== COX2A – Cytochrome c oxidase subunit II, Chlamydomonas reinhardtii ==

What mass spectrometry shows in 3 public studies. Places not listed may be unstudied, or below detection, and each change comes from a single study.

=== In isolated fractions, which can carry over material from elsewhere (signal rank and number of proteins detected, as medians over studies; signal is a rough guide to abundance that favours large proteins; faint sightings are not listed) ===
* cultured cells, thylakoid membranes — #190 of 1300 (1 study)
* cultured cells, thylakoids — #400 of 2200 (1 study)

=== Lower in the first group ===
* 0.2 M NaCl for 18 h vs time-matched control without added NaCl — cultures of Chlamydomonas reinhardtii low-starch strain CC-4325 sta1-1 grown in TAP medium — 1.3-fold (n=2)